**sorb-1 (Sorbin and SH3 domain-containing protein 1 homolog), Caenorhabditis elegans**

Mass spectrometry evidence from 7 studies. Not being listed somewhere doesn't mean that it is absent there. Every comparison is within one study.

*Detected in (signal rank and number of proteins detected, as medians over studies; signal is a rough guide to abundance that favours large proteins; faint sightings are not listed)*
young adult  no. 2800 of 5200 (2 studies, 2700 to 3000)
whole body  no. 3500 of 5500 (2 studies, 2700 to 4300)
L4 larva  no. 4000 of 6000 (1 study)

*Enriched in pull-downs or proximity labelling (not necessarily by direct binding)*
streptavidin pull-downs of biotinylated proteins from whole Caenorhabditis elegans animals | DAF-16::TurboID pull-down vs control line pull-down, wild-type background | quantified only in DAF-16 wild type (n=3)
streptavidin pull-downs of biotinylated proteins from whole Caenorhabditis elegans animals | DAF-16::TurboID pull-down in daf-2(e1370) vs control line pull-down | quantified only in DAF-16 daf-2 (n=3)
TurboID proximity-labelling pull-downs from adult Caenorhabditis elegans | TurboID::PRG-1 pull-down vs TurboID::PIE-1 3'UTR control | 6.4-fold (n=3)